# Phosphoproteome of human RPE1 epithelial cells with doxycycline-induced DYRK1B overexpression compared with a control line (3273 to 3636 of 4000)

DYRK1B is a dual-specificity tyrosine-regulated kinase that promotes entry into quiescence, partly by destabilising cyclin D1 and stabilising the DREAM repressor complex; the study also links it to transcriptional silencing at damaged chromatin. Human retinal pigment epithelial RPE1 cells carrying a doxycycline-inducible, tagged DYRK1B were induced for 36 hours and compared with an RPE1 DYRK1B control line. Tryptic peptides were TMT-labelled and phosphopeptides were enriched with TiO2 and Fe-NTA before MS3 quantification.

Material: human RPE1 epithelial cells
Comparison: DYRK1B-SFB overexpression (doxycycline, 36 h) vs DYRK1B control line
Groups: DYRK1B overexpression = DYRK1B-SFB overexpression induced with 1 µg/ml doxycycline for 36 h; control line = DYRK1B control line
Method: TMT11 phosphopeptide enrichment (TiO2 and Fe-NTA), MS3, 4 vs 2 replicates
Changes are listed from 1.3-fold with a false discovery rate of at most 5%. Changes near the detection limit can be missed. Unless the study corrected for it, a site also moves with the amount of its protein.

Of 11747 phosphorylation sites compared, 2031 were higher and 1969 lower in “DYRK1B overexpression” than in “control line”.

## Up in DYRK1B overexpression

| gene | residue | accession | fold change | replicates agreeing |
| --- | --- | --- | --- | --- |
| PCBP2 | S188 | Q15366 | 1.4× | 4/4 |
| ECHDC1 | S16 | Q9NTX5 | 1.4× | 4/4 |
| CAMKK2 | S511 | Q96RR4 | 1.4× | 4/4 |
| ABLIM3 | S576 | O94929 | 1.4× | 4/4 |
| ARFGEF1 | S1079 | Q9Y6D6 | 1.4× | 4/4 |
| SSH1 | S897 | Q8WYL5 | 1.4× | 4/4 |
| DDR2 | Y481 | Q16832 | 1.4× | 4/4 |
| ANKRD34A | T316 | Q69YU3 | 1.4× | 4/4 |
| OXTR | S366 | P30559 | 1.4× | 4/4 |
| TLN1 | S1643 | Q9Y490 | 1.4× | 4/4 |
| EIF4G2 | T508 | P78344 | 1.4× | 4/4 |
| DMXL2 | S451 | Q8TDJ6 | 1.4× | 4/4 |
| PRRC2A | S160 | P48634 | 1.4× | 4/4 |
| DMXL2 | S1400 | Q8TDJ6 | 1.4× | 4/4 |
| ANLN | T912 | Q9NQW6 | 1.4× | 4/4 |
| SBF1 | S1142 | O95248 | 1.4× | 4/4 |
| RIF1 | S1697 | Q5UIP0 | 1.4× | 4/4 |
| FILIP1L | S1013 | Q4L180 | 1.4× | 4/4 |
| NHSL3 | S342 | Q9P206 | 1.4× | 4/4 |
| MAP4 | S358 | P27816 | 1.4× | 4/4 |
| RPS6KA1 | S363 | Q15418 | 1.4× | 4/4 |
| EIF4B | S263 | P23588 | 1.4× | 4/4 |
| TASOR2 | S1848 | Q5VWN6 | 1.4× | 4/4 |
| SEC16A | S2083 | O15027 | 1.4× | 4/4 |
| BCR | S698 | P11274 | 1.4× | 4/4 |
| PCNX1 | S670 | Q96RV3 | 1.4× | 4/4 |
| SPEN | S623 | Q96T58 | 1.4× | 4/4 |
| SF3B1 | T223 | O75533 | 1.4× | 4/4 |
| ESYT1 | S963 | Q9BSJ8 | 1.4× | 4/4 |
| ZCCHC8 | T479 | Q6NZY4 | 1.4× | 4/4 |
| BCL9 | S291 | O00512 | 1.4× | 4/4 |
| AKAP11 | S1611 | Q9UKA4 | 1.4× | 4/4 |
| ZDHHC5 | S455 | Q9C0B5 | 1.4× | 4/4 |
| LCA5 | S7 | Q86VQ0 | 1.4× | 4/4 |
| PARG | S133 | Q86W56 | 1.4× | 4/4 |
| MAP7D1 | S313 | Q3KQU3 | 1.4× | 4/4 |
| MAGI3 | S832 | Q5TCQ9 | 1.4× | 4/4 |
| CSRP1 | S81 | P21291 | 1.4× | 4/4 |
| STK3 | S385 | Q13188 | 1.4× | 4/4 |
| AKAP13 | S1932 | Q12802 | 1.4× | 4/4 |
| KLF12 | S273 | Q9Y4X4 | 1.4× | 4/4 |
| MTMR3 | S647 | Q13615 | 1.4× | 4/4 |
| SPECC1 | S315 | Q5M775 | 1.4× | 4/4 |
| LMO7 | S322 | Q8WWI1 | 1.4× | 4/4 |
| PLEKHG2 | T445 | Q9H7P9 | 1.4× | 4/4 |
| CEP170B | S360 | Q9Y4F5 | 1.4× | 4/4 |
| CTTN | T399 | Q14247 | 1.4× | 4/4 |
| ZNF106 | S1025 and/or S1026 | Q9H2Y7 | 1.4× | 4/4 |
| SCN3A | S623 | Q9NY46 | 1.4× | 4/4 |
| AHNAK | S1298 | Q09666 | 1.4× | 4/4 |
| MTA3 | S430 | Q9BTC8 | 1.4× | 4/4 |
| INF2 | T1206 | Q27J81 | 1.4× | 4/4 |
| SRRT | S493 | Q9BXP5 | 1.4× | 4/4 |
| TMEM51 | S192 | Q9NW97 | 1.4× | 4/4 |
| AHDC1 | S1403 | Q5TGY3 | 1.4× | 4/4 |
| SAMD4A | S578 | Q9UPU9 | 1.4× | 4/4 |
| TLE4 | S206 | Q04727 | 1.4× | 4/4 |
| MAP1B | S1797 | P46821 | 1.4× | 4/4 |
| TNS1 | S1550 | Q9HBL0 | 1.4× | 4/4 |
| CPSF4 | S202 | O95639 | 1.4× | 4/4 |
| SRRM2 | S1559 | Q9UQ35 | 1.4× | 4/4 |
| THRAP3 | S253 | Q9Y2W1 | 1.4× | 4/4 |
| CIRBP | S146 | Q14011 | 1.4× | 4/4 |
| PPIP5K1 | S1152 | Q6PFW1 | 1.4× | 4/4 |
| TP53BP1 | S1114 | Q12888 | 1.4× | 4/4 |
| AKT1 | S124 | P31749 | 1.4× | 4/4 |
| KRIT1 | S22 | O00522 | 1.4× | 4/4 |
| IKBKB | S675 | O14920 | 1.4× | 4/4 |
| FSAF1 | S86 | Q8NDD1 | 1.4× | 4/4 |
| PRKAG2 | S196 | Q9UGJ0 | 1.4× | 4/4 |
| PALLD | S479 | Q8WX93 | 1.4× | 4/4 |
| WDPCP | S195 and/or S196 | O95876 | 1.4× | 4/4 |
| KIF20A | S825 | O95235 | 1.4× | 4/4 |
| ARHGEF11 | S1480 | O15085 | 1.4× | 4/4 |
| HEG1 | S1319 | Q9ULI3 | 1.4× | 4/4 |
| SCRIB | S853 | Q14160 | 1.4× | 4/4 |
| CAMSAP1 | S1372 | Q5T5Y3 | 1.4× | 4/4 |
| RBM3 | S147 | P98179 | 1.4× | 4/4 |
| ABLIM1 | S540 | O14639 | 1.4× | 4/4 |
| PI4K2B | S17 | Q8TCG2 | 1.4× | 4/4 |
| ZFP91 | S103 | Q96JP5 | 1.4× | 4/4 |
| FLNA | S2338 | P21333 | 1.4× | 4/4 |
| TNS1 | S1087 | Q9HBL0 | 1.4× | 4/4 |
| MAVS | S222 | Q7Z434 | 1.4× | 4/4 |
| LBR | S99 | Q14739 | 1.4× | 4/4 |
| ABLIM3 | S372 | O94929 | 1.4× | 4/4 |
| ZNF592 | S334 | Q92610 | 1.4× | 4/4 |
| PPP4R1 | S538 | Q8TF05 | 1.4× | 4/4 |
| RIMS1 | S1252 | Q86UR5 | 1.4× | 4/4 |
| MACF1 | S3331 | Q9UPN3 | 1.4× | 4/4 |
| TNS1 | S1281 | Q9HBL0 | 1.4× | 4/4 |
| RUNX2 | S28 | Q13950 | 1.4× | 4/4 |
| TRMT1 | T646 | Q9NXH9 | 1.4× | 4/4 |
| TJP1 | S329 | Q07157 | 1.4× | 4/4 |
| KLC4 | S566 | Q9NSK0 | 1.4× | 4/4 |
| DDX3X | S609 | O00571 | 1.4× | 4/4 |
| LCOR | S426 | Q96JN0 | 1.4× | 4/4 |
| HUWE1 | S2887 | Q7Z6Z7 | 1.4× | 4/4 |
| PCDH7 | S1011 | O60245 | 1.4× | 4/4 |
| WWC1 | S947 | Q8IX03 | 1.4× | 4/4 |
| VIM | Y61 | P08670 | 1.4× | 4/4 |
| OSBPL3 | S262 | Q9H4L5 | 1.4× | 4/4 |
| COL19A1 | S81 | Q14993 | 1.4× | 4/4 |
| SLC25A3 | S33 | Q00325 | 1.4× | 4/4 |
| AFDN | S1172 | P55196 | 1.4× | 4/4 |
| EGFR | Y1197 | P00533 | 1.4× | 4/4 |
| ASPSCR1 | S502 | Q9BZE9 | 1.4× | 4/4 |
| ZC3HAV1 | T273 | Q7Z2W4 | 1.4× | 4/4 |
| ZC3HAV1 | S271 | Q7Z2W4 | 1.4× | 4/4 |
| TRRAP | S2051 | Q9Y4A5 | 1.4× | 4/4 |
| CCDC9 | S376 | Q9Y3X0 | 1.4× | 4/4 |
| SPEF2 | Y1400 and/or S1406 and/or T1407 | Q9C093 | 1.4× | 4/4 |
| UBR4 | S1760 | Q5T4S7 | 1.4× | 4/4 |
| BRAF | S729 | P15056 | 1.4× | 4/4 |
| GLCCI1 | S105 and/or S107 | Q86VQ1 | 1.4× | 4/4 |
| AHNAK | S135 | Q09666 | 1.4× | 4/4 |
| TUT7 | S132 | Q5VYS8 | 1.4× | 4/4 |
| VIM | S7 | P08670 | 1.4× | 4/4 |
| ARHGEF1 | S10 | Q92888 | 1.4× | 4/4 |
| MAPKAPK5 | S472 | Q8IW41 | 1.4× | 4/4 |
| GPRIN1 | S714 | Q7Z2K8 | 1.4× | 4/4 |
| TPMT | S14 | P51580 | 1.4× | 4/4 |
| TBC1D9 | S1192 | Q6ZT07 | 1.4× | 4/4 |
| CAV2 | S36 | P51636 | 1.4× | 4/4 |
| EPS15L1 | T366 | Q9UBC2 | 1.4× | 4/4 |
| SLC7A11 | S26 | Q9UPY5 | 1.4× | 4/4 |
| VIM | S9 | P08670 | 1.4× | 4/4 |
| LMO7 | T956 | Q8WWI1 | 1.4× | 4/4 |
| COIL | T122 | P38432 | 1.4× | 4/4 |
| VEPH1 | S420 | Q14D04 | 1.4× | 4/4 |
| PLCD3 | S105 | Q8N3E9 | 1.4× | 4/4 |
| ABL2 | S817 | P42684 | 1.4× | 4/4 |
| ARHGEF10 | S59 | O15013 | 1.4× | 4/4 |
| SIPA1L3 | S1364 | O60292 | 1.4× | 4/4 |
| FRMD8 | S442 | Q9BZ67 | 1.4× | 4/4 |
| MAP1B | S1298 | P46821 | 1.4× | 4/4 |
| PARD3B | S732 | Q8TEW8 | 1.4× | 4/4 |
| PRRC2C | T2673 | Q9Y520 | 1.4× | 4/4 |
| AHDC1 | T1062 | Q5TGY3 | 1.4× | 4/4 |
| TJP1 | S337 | Q07157 | 1.4× | 4/4 |
| RMDN3 | S50 | Q96TC7 | 1.4× | 4/4 |
| HSPB1 | S82 | P04792 | 1.4× | 4/4 |
| PTOV1 | S40 | Q86YD1 | 1.4× | 4/4 |
| LMNA | S66 | P02545 | 1.4× | 4/4 |
| FRMD8 | S439 | Q9BZ67 | 1.4× | 4/4 |
| BCL9 | T315 | O00512 | 1.4× | 4/4 |
| ARNT | S77 | P27540 | 1.4× | 4/4 |
| MTSS2 | S601 | Q765P7 | 1.4× | 4/4 |
| WDR20 | S491 | Q8TBZ3 | 1.4× | 4/4 |
| ADAM19 | T779 | Q9H013 | 1.4× | 4/4 |
| MAP1A | S2649 | P78559 | 1.4× | 4/4 |
| ARHGAP21 | T317 | Q5T5U3 | 1.4× | 4/4 |
| ATXN2L | T683 | Q8WWM7 | 1.4× | 4/4 |
| CHD8 | S1995 | Q9HCK8 | 1.4× | 4/4 |
| DCUN1D5 | S9 | Q9BTE7 | 1.4× | 4/4 |
| TNKS1BP1 | S429 | Q9C0C2 | 1.4× | 4/4 |
| TADA2A | S361 | O75478 | 1.4× | 4/4 |
| CTTN | S405 | Q14247 | 1.4× | 4/4 |
| PTPRJ | S1009 | Q12913 | 1.4× | 4/4 |
| DENND4A | S1587 | Q7Z401 | 1.4× | 4/4 |
| ACTR10 | S414 | Q9NZ32 | 1.4× | 4/4 |
| DENND4B | S732 | O75064 | 1.4× | 4/4 |
| SMARCAD1 | S79 | Q9H4L7 | 1.4× | 4/4 |
| TBC1D10A | T499 | Q9BXI6 | 1.4× | 4/4 |
| FBH1 | S124 | Q8NFZ0 | 1.4× | 4/4 |
| CARMIL1 | S1314 | Q5VZK9 | 1.4× | 4/4 |
| HACD3 | S114 | Q9P035 | 1.4× | 4/4 |
| LARP1 | T1071 | Q6PKG0 | 1.4× | 4/4 |
| SGIP1 | S169 | Q9BQI5 | 1.4× | 4/4 |
| MAP1A | S2019 | P78559 | 1.4× | 4/4 |
| CTNNB1 | S552 | P35222 | 1.4× | 4/4 |
| FZD6 | S643 | O60353 | 1.4× | 4/4 |
| TSC2 | S1449 | P49815 | 1.4× | 4/4 |
| MINK1 | S778 | Q8N4C8 | 1.4× | 4/4 |
| SRRM1 | S597 | Q8IYB3 | 1.4× | 4/4 |
| MRC2 | S1455 | Q9UBG0 | 1.4× | 4/4 |
| TLN1 | S1164 | Q9Y490 | 1.4× | 4/4 |
| PAG1 | S296 | Q9NWQ8 | 1.4× | 4/4 |
| SNUPN | S37 | O95149 | 1.4× | 4/4 |
| EIF4A3 | S12 | P38919 | 1.4× | 4/4 |
| BAD | S118 | Q92934 | 1.4× | 4/4 |
| CLASP1 | S594 | Q7Z460 | 1.4× | 4/4 |

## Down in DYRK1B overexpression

| symbol | site | protein id | fold change | replicates agreeing |
| --- | --- | --- | --- | --- |
| ARK2N | S66 | Q96B23 | 1.4× | 4/4 |
| MARK4 | S441 | Q96L34 | 1.4× | 4/4 |
| LMNA | T24 | P02545 | 1.4× | 4/4 |
| ULK1 | T468 | O75385 | 1.4× | 4/4 |
| PPP4R3A | S771 | Q6IN85 | 1.4× | 4/4 |
| NUP98 | S1028 | P52948 | 1.4× | 4/4 |
| AHNAK | S5832 | Q09666 | 1.4× | 4/4 |
| SRRM2 | S1502 | Q9UQ35 | 1.4× | 4/4 |
| GBF1 | S1781 | Q92538 | 1.4× | 4/4 |
| NHSL3 | S341 | Q9P206 | 1.4× | 4/4 |
| THRAP3 | S53 | Q9Y2W1 | 1.4× | 4/4 |
| MYO9A | S2294 | B2RTY4 | 1.4× | 4/4 |
| TRIM32 | S335 | Q13049 | 1.4× | 4/4 |
| TASOR2 | S1087 | Q5VWN6 | 1.4× | 4/4 |
| PI4K2A | S5 and/or S9 | Q9BTU6 | 1.4× | 4/4 |
| NES | S680 | P48681 | 1.4× | 4/4 |
| LEMD2 | S5 | Q8NC56 | 1.4× | 4/4 |
| AKAP10 | S187 | O43572 | 1.4× | 4/4 |
| PAWR | S108 | Q96IZ0 | 1.4× | 4/4 |
| NAA38 | S29 | Q9BRA0 | 1.4× | 4/4 |
| JMJD1C | S641 | Q15652 | 1.4× | 4/4 |
| JADE1 | S89 | Q6IE81 | 1.4× | 4/4 |
| ZC3H18 | S532 | Q86VM9 | 1.4× | 4/4 |
| USP24 | S1143 | Q9UPU5 | 1.4× | 4/4 |
| CPSF6 | T407 | Q16630 | 1.4× | 4/4 |
| NIN | S152 | Q8N4C6 | 1.4× | 4/4 |
| ATP13A3 | S817 | Q9H7F0 | 1.4× | 4/4 |
| CLK4 | S138 | Q9HAZ1 | 1.4× | 4/4 |
| INCENP | S481 | Q9NQS7 | 1.4× | 4/4 |
| EIF3J | T109 | O75822 | 1.4× | 4/4 |
| CENPU | S108 | Q71F23 | 1.4× | 4/4 |
| MBD2 | S407 | Q9UBB5 | 1.4× | 4/4 |
| CHAF1B | T433 | Q13112 | 1.4× | 4/4 |
| DARS2 | S242 | Q6PI48 | 1.4× | 4/4 |
| PARG | T139 | Q86W56 | 1.4× | 4/4 |
| SRRM2 | S1499 | Q9UQ35 | 1.4× | 4/4 |
| GSE1 | S909 | Q14687 | 1.4× | 4/4 |
| STMN1 | S63 | P16949 | 1.4× | 4/4 |
| ATRX | S677 | P46100 | 1.4× | 4/4 |
| RAB3IL1 | S179 | Q8TBN0 | 1.4× | 4/4 |
| CD2BP2 | S46 | O95400 | 1.4× | 4/4 |
| PLIN3 | S148 | O60664 | 1.4× | 4/4 |
| RBM17 | S222 | Q96I25 | 1.4× | 4/4 |
| HOXD4 | S4 and/or S5 and/or Y6 | P09016 | 1.4× | 4/4 |
| ARHGAP11A | S620 | Q6P4F7 | 1.4× | 4/4 |
| LMO7 | S706 | Q8WWI1 | 1.4× | 4/4 |
| LSM11 | S21 | P83369 | 1.4× | 4/4 |
| C9orf78 | S17 | Q9NZ63 | 1.4× | 4/4 |
| SV2A | S127 | Q7L0J3 | 1.4× | 4/4 |
| SRRM2 | S1463 | Q9UQ35 | 1.4× | 4/4 |
| NIPBL | S2672 | Q6KC79 | 1.4× | 4/4 |
| AFF4 | S549 | Q9UHB7 | 1.4× | 4/4 |
| KRT18 | S18 | P05783 | 1.4× | 4/4 |
| PPP1R18 | S468 | Q6NYC8 | 1.4× | 4/4 |
| ITPRID2 | S770 | P28290 | 1.4× | 4/4 |
| NIPBL | S256 | Q6KC79 | 1.4× | 4/4 |
| CHD7 | S2559 | Q9P2D1 | 1.4× | 4/4 |
| PRP4K | S20 | Q13523 | 1.4× | 4/4 |
| CRK | S304 | P46108 | 1.4× | 4/4 |
| SETD5 | S1043 | Q9C0A6 | 1.4× | 4/4 |
| TP53BP1 | S862 | Q12888 | 1.4× | 4/4 |
| ANLN | S72 | Q9NQW6 | 1.4× | 4/4 |
| SRRM1 | S452 | Q8IYB3 | 1.4× | 4/4 |
| EPS15L1 | S255 | Q9UBC2 | 1.4× | 4/4 |
| FTSJ3 | T573 | Q8IY81 | 1.4× | 4/4 |
| STAU2 | S492 | Q9NUL3 | 1.4× | 4/4 |
| FGD6 | S605 | Q6ZV73 | 1.4× | 4/4 |
| BCR | S122 | P11274 | 1.4× | 4/4 |
| DDX23 | S14 | Q9BUQ8 | 1.4× | 4/4 |
| RGL1 | S747 | Q9NZL6 | 1.4× | 4/4 |
| ARHGAP29 | S176 | Q52LW3 | 1.4× | 4/4 |
| TRIM16 | S29 | O95361 | 1.4× | 4/4 |
| NF1 | S2515 | P21359 | 1.4× | 4/4 |
| KMT2B | T2083 | Q9UMN6 | 1.4× | 4/4 |
| TRAF1 | S66 | Q13077 | 1.4× | 4/4 |
| RANBP2 | S2668 | P49792 | 1.4× | 4/4 |
| TSC2 | S939 | P49815 | 1.4× | 4/4 |
| IWS1 | S248 | Q96ST2 | 1.4× | 4/4 |
| RNASEH2C | S3 | Q8TDP1 | 1.4× | 4/4 |
| DKC1 | S455 | O60832 | 1.4× | 4/4 |
| ERCC5 | S562 | P28715 | 1.4× | 4/4 |
| CSE1L | S931 | P55060 | 1.4× | 4/4 |
| ZNRF2 | S82 | Q8NHG8 | 1.3× | 4/4 |
| FYN | S25 | P06241 | 1.3× | 4/4 |
| ACO1 | S138 | P21399 | 1.3× | 4/4 |
| PPM1B | S386 | O75688 | 1.3× | 4/4 |
| RUSC2 | S536 | Q8N2Y8 | 1.3× | 4/4 |
| ABCC1 | S917 | P33527 | 1.3× | 4/4 |
| PAXX | S148 | Q9BUH6 | 1.3× | 4/4 |
| ARHGAP29 | T948 | Q52LW3 | 1.3× | 4/4 |
| LYAR | S276 | Q9NX58 | 1.3× | 4/4 |
| ARFGAP2 | S414 | Q8N6H7 | 1.3× | 4/4 |
| SDC1 | S285 | P18827 | 1.3× | 4/4 |
| SPECC1L | S881 | Q69YQ0 | 1.3× | 4/4 |
| TTBK2 | T777 | Q6IQ55 | 1.3× | 4/4 |
| DISP2 | S1252 | A7MBM2 | 1.3× | 4/4 |
| SF3B1 | T211 | O75533 | 1.3× | 4/4 |
| KAT7 | S57 | O95251 | 1.3× | 4/4 |
| MAP1B | T744 | P46821 | 1.3× | 4/4 |
| PRP4K | S431 | Q13523 | 1.3× | 4/4 |
| MEPCE | S217 | Q7L2J0 | 1.3× | 4/4 |
| MAP1A | S2408 | P78559 | 1.3× | 4/4 |
| HNRNPC | S241 | P07910 | 1.3× | 4/4 |
| KDM1A | S131 | O60341 | 1.3× | 4/4 |
| GTF3C1 | S1068 | Q12789 | 1.3× | 4/4 |
| ZNF318 | S709 | Q5VUA4 | 1.3× | 4/4 |
| ARHGEF5 | S184 | Q12774 | 1.3× | 4/4 |
| KMT2A | S2151 | Q03164 | 1.3× | 4/4 |
| CUL4B | T49 | Q13620 | 1.3× | 4/4 |
| LEMD2 | S138 | Q8NC56 | 1.3× | 4/4 |
| PA2G4 | S361 | Q9UQ80 | 1.3× | 4/4 |
| SPEN | S1062 | Q96T58 | 1.3× | 4/4 |
| ARHGAP29 | S1029 | Q52LW3 | 1.3× | 4/4 |
| DST | S2551 | Q03001 | 1.3× | 4/4 |
| TNS1 | S881 | Q9HBL0 | 1.3× | 4/4 |
| HDAC7 | S109 | Q8WUI4 | 1.3× | 4/4 |
| IWS1 | S235 | Q96ST2 | 1.3× | 4/4 |
| TCF20 | S574 | Q9UGU0 | 1.3× | 4/4 |
| SNTA1 | S189 | Q13424 | 1.3× | 4/4 |
| FGD4 | S702 | Q96M96 | 1.3× | 4/4 |
| ZC3H18 | S852 | Q86VM9 | 1.3× | 4/4 |
| SCNM1 | S126 | Q9BWG6 | 1.3× | 4/4 |
| XPC | S883 and/or S884 | Q01831 | 1.3× | 4/4 |
| SRRM1 | S560 | Q8IYB3 | 1.3× | 4/4 |
| HNRNPC | S299 | P07910 | 1.3× | 4/4 |
| ARID1A | S363 | O14497 | 1.3× | 4/4 |
| HECTD1 | S1543 | Q9ULT8 | 1.3× | 4/4 |
| CCDC85A | S313 | Q96PX6 | 1.3× | 4/4 |
| SCLT1 | S656 | Q96NL6 | 1.3× | 4/4 |
| CTIF | S299 | O43310 | 1.3× | 4/4 |
| TUBA1C | S439 | Q9BQE3 | 1.3× | 4/4 |
| MARK2 | S631 | Q7KZI7 | 1.3× | 4/4 |
| MGA | S924 | Q8IWI9 | 1.3× | 4/4 |
| JPT1 | S70 | Q9UK76 | 1.3× | 4/4 |
| ABCF1 | S595 | Q8NE71 | 1.3× | 4/4 |
| AHNAK | T5729 | Q09666 | 1.3× | 4/4 |
| KIAA1191 | T179 | Q96A73 | 1.3× | 4/4 |
| MECP2 | S80 | P51608 | 1.3× | 4/4 |
| STX4 | S14 | Q12846 | 1.3× | 4/4 |
| OSBPL10 | S30 | Q9BXB5 | 1.3× | 4/4 |
| HSP90AA1 | S263 | P07900 | 1.3× | 4/4 |
| VIM | S72 | P08670 | 1.3× | 4/4 |
| TGFBRAP1 | S855 | Q8WUH2 | 1.3× | 4/4 |
| TMEM134 | S70 | Q9H6X4 | 1.3× | 4/4 |
| BUD13 | S325 | Q9BRD0 | 1.3× | 4/4 |
| BCLAF1 | S177 | Q9NYF8 | 1.3× | 4/4 |
| LARP4B | S664 | Q92615 | 1.3× | 4/4 |
| SRFBP1 | T365 | Q8NEF9 | 1.3× | 4/4 |
| DOCK7 | S896 | Q96N67 | 1.3× | 4/4 |
| FMN2 | T345 | Q9NZ56 | 1.3× | 4/4 |
| TONSL | S719 | Q96HA7 | 1.3× | 4/4 |
| MAP7D1 | S280 | Q3KQU3 | 1.3× | 4/4 |
| SF3B1 | T142 | O75533 | 1.3× | 4/4 |
| LYPLAL1 | Y58 | Q5VWZ2 | 1.3× | 4/4 |
| NAV3 | S275 | Q8IVL0 | 1.3× | 4/4 |
| USP1 | S475 | O94782 | 1.3× | 4/4 |
| ATAD2 | S327 | Q6PL18 | 1.3× | 4/4 |
| ASAP2 | S712 | O43150 | 1.3× | 4/4 |
| SUPV3L1 | S725 | Q8IYB8 | 1.3× | 4/4 |
| BAHD1 | S184 | Q8TBE0 | 1.3× | 4/4 |
| PPIG | S696 | Q13427 | 1.3× | 4/4 |
| UNG | T60 | P13051 | 1.3× | 4/4 |
| WBP1L | S159 | Q9NX94 | 1.3× | 4/4 |
| HNRNPC | S253 | P07910 | 1.3× | 4/4 |
| MON1B | S61 | Q7L1V2 | 1.3× | 4/4 |
| TRIP12 | S12 | Q14669 | 1.3× | 4/4 |
| DDX20 | S678 | Q9UHI6 | 1.3× | 4/4 |
| CUL4B | S53 | Q13620 | 1.3× | 4/4 |
| SH3PXD2A | S421 | Q5TCZ1 | 1.3× | 4/4 |
| MACO1 | S332 | Q8N5G2 | 1.3× | 4/4 |
| FNBP4 | T479 | Q8N3X1 | 1.3× | 4/4 |
| NADK | S48 | O95544 | 1.3× | 4/4 |
| ITGA3 | T1048 | P26006 | 1.3× | 4/4 |
| DHX29 | S200 | Q7Z478 | 1.3× | 4/4 |
| NUP93 | T51 | Q8N1F7 | 1.3× | 4/4 |
| TJAP1 | T422 | Q5JTD0 | 1.3× | 4/4 |
| JPT1 | S87 | Q9UK76 | 1.3× | 4/4 |
| AGAP1 | T836 | Q9UPQ3 | 1.3× | 4/4 |
| TBC1D23 | S474 | Q9NUY8 | 1.3× | 4/4 |
| GPRIN1 | S73 | Q7Z2K8 | 1.3× | 4/4 |
| MYH9 | S751 | P35579 | 1.3× | 4/4 |
| GPAT3 | S77 | Q53EU6 | 1.3× | 4/4 |